**Annexin (rCG_33456), Rattus norvegicus**

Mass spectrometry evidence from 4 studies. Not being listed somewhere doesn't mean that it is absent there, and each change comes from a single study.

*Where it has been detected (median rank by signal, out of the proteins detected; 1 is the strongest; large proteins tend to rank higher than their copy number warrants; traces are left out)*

- cardiomyocyte-neuron co-culture: #46 of 2500 (1 study)
- visual cortex: #180 of 1900 (1 study)

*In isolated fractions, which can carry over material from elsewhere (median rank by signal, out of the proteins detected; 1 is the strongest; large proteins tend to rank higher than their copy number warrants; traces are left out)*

- heart, mitochondria: #47 of 790 (1 study)
- cardiomyocytes, membranes and myofilaments: #66 of 1500 (1 study)